**Cadmium exposure and the proteome of the green microalga Chlorella sorokiniana**

Chlorella sorokiniana strain 211-32 was grown mixotrophically in light in acetate-containing TAP medium, either without additions or with 250 µM cadmium chloride added to the medium from the start, and harvested after 40 h in mid-exponential growth. Cadmium is a non-essential heavy metal that is highly toxic to phytoplankton; it binds thiols, displaces essential metals and causes oxidative stress. Soluble proteins were compared between treated and untreated cultures by label-free SWATH mass spectrometry.

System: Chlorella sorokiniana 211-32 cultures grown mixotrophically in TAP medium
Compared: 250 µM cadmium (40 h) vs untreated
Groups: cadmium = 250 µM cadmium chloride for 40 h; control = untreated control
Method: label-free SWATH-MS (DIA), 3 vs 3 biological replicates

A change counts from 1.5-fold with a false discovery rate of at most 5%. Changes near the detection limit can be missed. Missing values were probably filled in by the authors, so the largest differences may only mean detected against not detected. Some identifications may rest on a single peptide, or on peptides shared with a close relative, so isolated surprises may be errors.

Of 1423 proteins tested, 103 were higher and 103 lower in “cadmium” than in “control”.

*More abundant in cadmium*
Gene	Protein	Fold change	Consistent replicates
C2E21_1222	CD2 antigen cytoplasmic tail-binding 2	8.4×	3/3
C2E21_9395	Melanotransferrin isoform X1	6.1×	3/3
C2E21_4894	Phospholipid/glycerol acyltransferase domain-containing protein	5.8×	3/3
C2E21_4229	Lipocalin-like domain	5.1×	3/3
C2E21_6651	12-oxophytodienoic acid reductase	5×	3/3
C2E21_6199	Plastid acyl-ACP desaturase	4.9×	3/3
C2E21_1990	Inositol polyphosphate multikinase	4.6×	3/3
C2E21_5647	Aminoacrylate hydrolase	4.6×	3/3
C2E21_3049	Amidase signature enzyme	4.5×	3/3
C2E21_1628	Plastid-lipid-associated chloroplastic-like	4.3×	3/3
C2E21_2611	Sortilin	4.2×	3/3
C2E21_6723	Eukaryotic translation initiation factor eIF2A family	4.1×	3/3
C2E21_1275	DUF3531 domain-containing	4×	3/3
C2E21_9533	26S proteasome non-ATPase regulatory subunit 14-like protein	3.9×	3/3
C2E21_2240	Sulfur stress regulator isoform A	3.7×	3/3
C2E21_2729	Protein disulfide-isomerase	3.5×	3/3
C2E21_7280	Calcium homeostasis regulater C 1	3.4×	3/3
C2E21_4290	Ubiquitin-fold modifier 1	3.1×	3/3
C2E21_1127	Pyridoxine biosynthesis isoform B	3×	3/3
C2E21_4687	Glutamate 5-kinase	3×	3/3
C2E21_6483	Thymocyte nuclear 1	3×	3/3
C2E21_0907	Cell division cycle 5 isoform B	2.9×	3/3
C2E21_3088	CHROMATIN REMODELING 4-like isoform X1	2.9×	3/3
C2E21_0502	Deoxyuridine 5-triphosphate nucleotidohydrolase	2.8×	3/3
C2E21_9241	Putative glucan 1,3-alpha-glucosidase	2.8×	3/3
C2E21_6717	Exosome complex exonuclease RRP44	2.7×	3/3
C2E21_4402	WD repeat-containing 89-like protein	2.7×	3/3
C2E21_6577	Histone deacetylase	2.6×	3/3
C2E21_0955	Putative ribosome-binding factor chloroplastic	2.6×	3/3
C2E21_1830	Bifunctional acetaldehyde-alcohol dehydrogenase isoform A	2.6×	3/3
C2E21_7584	Viral A-type inclusion	2.5×	3/3
C2E21_3713	Enoyl hydratase isomerase	2.5×	3/3
C2E21_6018	Ribosome assembly factor mrt4	2.5×	3/3
C2E21_2731	Patatin	2.5×	3/3
C2E21_1304	Charged multivesicular body 1-like	2.4×	3/3
C2E21_0201	Putative cytosolic oligopeptidase A	2.4×	3/3
C2E21_1614	Serine/threonine-protein phosphatase	2.4×	3/3
C2E21_4387	Putative plastid-lipid-associated chloroplastic	2.4×	3/3
C2E21_6452	Transcription factor BIM2-like isoform X2	2.3×	3/3
C2E21_8411	Aldehyde dehydrogenase	2.3×	3/3
C2E21_4142	Pigment defective	2.3×	3/3
C2E21_0165	Alpha-1,4 glucan phosphorylase	2.3×	3/3
C2E21_8211	Sulfite reductase isoform A	2.3×	3/3
C2E21_2120	Protein disulfide-isomerase	2.2×	3/3
C2E21_7475	Kinesin K39	2.2×	3/3
C2E21_1993	Proline iminopeptidase	2.2×	3/3
C2E21_2991	Aspartate aminotransferase	2.2×	3/3
C2E21_0427	Ru large subunit-binding subunit alpha	2.2×	3/3
C2E21_0102	Cell division cycle and apoptosis regulator 1	2.1×	3/3
C2E21_6393	V-type proton ATPase subunit G	2.1×	3/3
C2E21_5565	Heat shock 83 isoform C	2.1×	3/3
C2E21_7597	Malic enzyme	2.1×	3/3
C2E21_0852	Nascent polypeptide-associated complex subunit beta	2×	3/3
C2E21_8837	Notchless-like protein	2×	3/3
C2E21_8040	Calmodulin	2×	3/3
C2E21_6752	20 kDa chloroplastic	2×	3/3
C2E21_1140	Serine--glyoxylate aminotransferase isoform A	2×	3/3
C2E21_6408	Formate acetyltransferase	2×	3/3
C2E21_6521	Putative Xaa-Pro aminopeptidase P	2×	3/3
C2E21_0701	Rhamnose biosynthetic enzyme 1	2×	3/3
C2E21_4204	Histone deacetylase	2×	3/3
C2E21_7286	Nucleoside-diphosphate sugar epimerase	2×	3/3
C2E21_9408	ATP-dependent DNA helicase Q-like 3	2×	3/3
C2E21_2691	Aminoacyl-histidine dipeptidase	2×	3/3
C2E21_3685	Patatin	1.9×	3/3
C2E21_7518	Peptidylprolyl isomerase	1.9×	3/3
C2E21_1206	Starch binding domain-containing	1.9×	3/3
C2E21_6428	UDP-glucose pyrophosphorylase	1.9×	3/3
C2E21_0559	Ru large subunit-binding subunit chloroplastic isoform B	1.9×	3/3
C2E21_7407	Xylulokinase	1.9×	3/3
C2E21_0931	DNA repair RAD51-like protein 3 isoform X1	1.9×	3/3
C2E21_1352	UspA domain-containing protein	1.8×	3/3
C2E21_6391	Signal peptide peptidase-like 3	1.8×	3/3
C2E21_7021	Cold shock domain-containing E1	1.8×	3/3
C2E21_1693	Chaperone chloroplastic-like	1.8×	3/3
C2E21_1775	Delta-aminolevulinic acid dehydratase	1.8×	3/3
C2E21_4270	Heat shock 70B	1.8×	3/3
C2E21_6589	Adrenodoxin reductase	1.7×	3/3
C2E21_5189	Chaperone 1	1.7×	3/3
C2E21_4745	La-related 1A isoform X1	1.7×	3/3
C2E21_7676	Epidermal growth factor receptor substrate 15	1.7×	3/3
C2E21_2882	1-(5-phosphoribosyl)-5-[(5-phosphoribosylamino)methylideneamino] imidazole-4-carboxamide isomerase, chloroplastic	1.7×	3/3
C2E21_3861	Metallo-hydrolase oxidoreductase	1.7×	3/3
C2E21_1073	CYPRO4-like	1.7×	3/3
C2E21_0024	DEK-like isoform X2 isoform A	1.7×	3/3
C2E21_8575	Proteasome subunit beta	1.7×	3/3
C2E21_1204	Serine hydroxymethyltransferase	1.7×	3/3
C2E21_6352	Zinc finger protein	1.6×	3/3
C2E21_4936	Bifunctional acetaldehyde-alcohol dehydrogenase	1.6×	3/3
C2E21_2020	Transaldolase	1.6×	3/3
C2E21_5172	Pyrroline-5-carboxylate reductase	1.6×	3/3
C2E21_9343	Malate glyoxysomal-like	1.6×	3/3
C2E21_0886	Metalloendopeptidase family-saccharolysin & thimet oligopeptidase (ISS)	1.6×	3/3
C2E21_8263	50S ribosomal L27	1.6×	3/3
C2E21_7565	Anthranilate synthase alpha subunit chloroplastic-like	1.6×	3/3
C2E21_7660	E3 ubiquitin-ligase UPL1-like	1.6×	3/3
C2E21_7284	50S ribosomal chloroplastic	1.6×	3/3
C2E21_7674	NADP-specific glutamate dehydrogenase	1.6×	3/3
C2E21_2698	Succinate-semialdehyde dehydrogenase	1.5×	3/3
C2E21_1890	Actin	1.5×	3/3
C2E21_0160	Cobalamin-dependent methionine synthase	1.5×	3/3
C2E21_3704	Nucleosome chromatin assembly complex isoform B	1.5×	3/3
C2E21_2272	26S proteasome regulatory ATPase RPT4	1.5×	3/3

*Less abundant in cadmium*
Symbol	Protein	Fold change	Consistent replicates
C2E21_1176	Ferredoxin	12×	3/3
C2E21_0778	Hydroxylamine reductase	11×	3/3
C2E21_8492	Cytochrome c oxidase subunit 6B	8.2×	3/3
C2E21_0173	UDP-glucose 6-dehydrogenase	8.1×	3/3
C2E21_8109	TNA1 High affinity nicotinic acid plasma membrane permease	7.9×	3/3
C2E21_2900	Cytochrome b-c1 complex subunit 7	6.6×	3/3
C2E21_2989	Inositol-pentakisphosphate 2-kinase	6.5×	3/3
C2E21_9071	Proteasome activator subunit 4	6.1×	3/3
C2E21_1466	Sm-like protein LSM2	5.8×	3/3
C2E21_7585	Uncharacterized protein	5.5×	3/3
C2E21_5520	JmjC domain-containing protein	5.4×	3/3
C2E21_9213	Photosystem I reaction center subunit XI	4.6×	3/3
C2E21_3626	Aspartate--tRNA ligase	4.6×	3/3
C2E21_7047	Nitrate reductase	4.4×	3/3
C2E21_2609	T9SS C-terminal target domain-containing	4.4×	3/3
C2E21_1519	Cyanocobalamin reductase (cyanide-eliminating)	4.3×	3/3
C2E21_5808	Glycoside hydrolase family 9	3.9×	3/3
C2E21_0538	Plant specific cyclin dependent kinase	3.9×	3/3
C2E21_7926	15-cis-zeta-carotene	3.9×	3/3
C2E21_5099	Photosystem I reaction center subunit III	3.8×	3/3
C2E21_7650	Ester cyclase	3.7×	3/3
C2E21_3000	Beta-Ig-H3 fasciclin	3.7×	3/3
C2E21_8646	Amine oxidase	3.5×	3/3
C2E21_5184	Chlorophyll a-b binding protein, chloroplastic	3.4×	3/3
C2E21_5430	Beta-Ig-H3 fasciclin	3.4×	3/3
C2E21_0945	Polysaccharide deacetylase	3.3×	3/3
C2E21_4963	60S ribosomal L23	3.3×	3/3
C2E21_6485	Copper target 1	3.2×	3/3
C2E21_6685	Pyruvate:ferredoxin (Flavodoxin) oxidoreductase	3.2×	3/3
C2E21_4121	Chlorophyll a-b binding protein, chloroplastic	3.1×	3/3
C2E21_5407	Intracellular family	3.1×	3/3
C2E21_2201	Chlorophyll a-b binding protein, chloroplastic	3×	3/3
C2E21_4848	Pentatricopeptide repeat-containing isoform B	3×	3/3
C2E21_6715	Nuclear transport factor 2	2.9×	3/3
C2E21_1915	Polysaccharide deacetylase	2.9×	3/3
C2E21_4620	1-(5-phosphoribosyl)-5-amino-4-imidazole-car boxylate carboxylase	2.9×	3/3
C2E21_0594	Dicarboxylate transporter chloroplastic	2.8×	3/3
C2E21_7844	F-box domain-containing	2.7×	3/3
C2E21_0847	Acyl-coenzyme A thioesterase THEM4	2.6×	3/3
C2E21_8328	Zeta-carotene desaturase	2.6×	3/3
C2E21_7093	Alcohol dehydrogenase	2.6×	3/3
C2E21_4020	NADH-cytochrome b5 reductase	2.6×	3/3
C2E21_0129	Peroxisomal fatty acid beta-oxidation multifunctional MFP2	2.6×	3/3
C2E21_2056	Outer envelope pore chloroplastic	2.6×	3/3
C2E21_5060	Acyl carrier protein	2.6×	3/3
C2E21_7680	CBS domain containing isoform A	2.5×	3/3
C2E21_0682	ARM repeat-containing isoform A	2.4×	3/3
C2E21_0409	40S ribosomal S11	2.4×	3/3
C2E21_0699	Zn2+-binding dehydrogenase	2.4×	3/3
C2E21_0238	Succinate dehydrogenase subunit b560	2.4×	3/3
C2E21_1738	Acetyl-coenzyme A synthetase	2.4×	3/3
C2E21_0744	D-3-phosphoglycerate dehydrogenase	2.4×	3/3
C2E21_4513	Outer envelope pore chloroplastic-like	2.3×	3/3
C2E21_0428	Anaphase-promoting complex subunit 8-like	2.3×	3/3
C2E21_7710	Fructose-1,6-cytosolic	2.3×	3/3
C2E21_8932	Pyruvate carboxylase isoform B	2.2×	3/3
C2E21_7616	GPR1 FUN34 yaaH family	2.2×	3/3
C2E21_4472	Thioredoxin reductase	2.2×	3/3
C2E21_3269	Peptidyl-prolyl cis-trans isomerase	2.1×	3/3
C2E21_1569	R3H domain-containing protein	2.1×	3/3
C2E21_6724	3-oxoacyl-[acyl-carrier] reductase 4-like	2.1×	3/3
C2E21_8790	Threonine--tRNA chloroplastic mitochondrial 2	2.1×	3/3
C2E21_4421	Phosphate acetyltransferase isoform A	2×	3/3
C2E21_0374	Tryptophanase	2×	3/3
C2E21_5467	Translational activator GCN1 isoform A	2×	3/3
C2E21_6615	60S ribosomal L11	2×	3/3
C2E21_2358	ATP-citrate lyase A-1	2×	3/3
C2E21_5760	Chlorophyll a-b binding protein, chloroplastic	1.9×	3/3
C2E21_1328	Glyoxylate succinic semialdehyde reductase chloroplastic	1.9×	3/3
C2E21_1345	Acyl-coenzyme A oxidase	1.9×	3/3
C2E21_8043	Ribosomal protein L19	1.9×	3/3
C2E21_8196	AICARFT IMPCHase bienzyme family	1.9×	3/3
C2E21_1397	Chlorophyll a-b binding protein, chloroplastic	1.9×	3/3
C2E21_6394	60S ribosomal L3	1.8×	3/3
C2E21_0765	Citrate synthase	1.8×	3/3
C2E21_4448	Glycine-tRNA ligase chloroplastic mitochondrial	1.8×	3/3
C2E21_5690	Ferredoxin-NADP+ reductase	1.8×	3/3
C2E21_7504	CBS domain	1.8×	3/3
C2E21_7288	Inorganic pyrophosphatase isoform A	1.8×	3/3
C2E21_6572	ATP-citrate synthase beta chain 1-like	1.8×	3/3
C2E21_6417	Glucose-1-phosphate adenylyltransferase	1.8×	3/3
C2E21_8088	Isochorismatase domain-containing 2	1.8×	3/3
C2E21_7423	Kelch domain-containing	1.7×	3/3
C2E21_1640	Mitochondrial-processing peptidase subunit alpha-like	1.7×	3/3
C2E21_8674	Cytidyltransferase-like domain-containing protein	1.7×	3/3
C2E21_3356	Magnesium chelatase subunit H	1.7×	3/3
C2E21_3124	Acetolactate synthase small subunit chloroplastic-like	1.7×	3/3
C2E21_2057	60S ribosomal L9	1.7×	3/3
C2E21_7193	Glycerol-3-phosphate acyltransferase, chloroplastic	1.7×	3/3
C2E21_0996	Glucose-1-phosphate adenylyltransferase	1.7×	3/3
C2E21_3786	Phenylalanine--tRNA chloroplastic mitochondrial	1.7×	3/3
C2E21_4953	Fumarate isoform A	1.7×	3/3
C2E21_7692	Glyceraldehyde-3-phosphate cytosolic	1.7×	3/3
C2E21_4360	60S ribosomal protein L18a	1.7×	3/3
C2E21_1048	Aldehyde dehydrogenase	1.6×	3/3
C2E21_8995	Lysine--tRNA ligase	1.6×	3/3
C2E21_9150	Glucose-1-phosphate adenylyltransferase	1.6×	3/3
C2E21_8641	Cinnamyl alcohol dehydrogenase	1.6×	3/3
C2E21_5050	Nadh:ubiquinone oxidoreductase complex i intermediate-associated 30	1.6×	3/3
C2E21_0781	Elongation factor G, chloroplastic	1.6×	3/3
C2E21_5824	CLR family protein	1.5×	3/3
C2E21_2494	60S ribosomal L13a-4	1.5×	3/3
C2E21_0703	Malate synthase	1.5×	3/3

Electron-transport proteins fall with cadmium: ferredoxin drops about 12-fold, together with photosystem I subunits III and XI, a chlorophyll a-b binding protein, ferredoxin-NADP+ reductase, and the respiratory cytochrome c oxidase subunit 6B and cytochrome b-c1 subunit 7. Among the increases are 12-oxophytodienoic acid reductase, glutamate 5-kinase (the first step of proline synthesis), a sulfur stress regulator and protein disulfide-isomerase, consistent with oxidative and thiol stress. Cells were grown in cadmium from inoculation, so the changes reflect acclimated growth rather than an acute response.